Bordetella pertussis BP1699, Haloacid dehalogenase-like hydrolase [Q7VXP8]

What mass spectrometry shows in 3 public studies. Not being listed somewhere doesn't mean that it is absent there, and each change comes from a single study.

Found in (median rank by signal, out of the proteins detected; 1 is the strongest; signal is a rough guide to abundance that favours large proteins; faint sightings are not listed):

cultured cells [no. 930 of 1900 (2 studies, 900 to 970)]

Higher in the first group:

Bordetella pertussis Tohama I cultured in Steiner-Scholte medium; iron-depleted vs iron-replete medium, wild type: quantified only in WT iron-depleted (n=4)

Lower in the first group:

Bordetella pertussis Tohama I cultured in Steiner-Scholte medium; hfq deletion vs wild type, both in iron-depleted medium: quantified only in WT iron-depleted (n=4)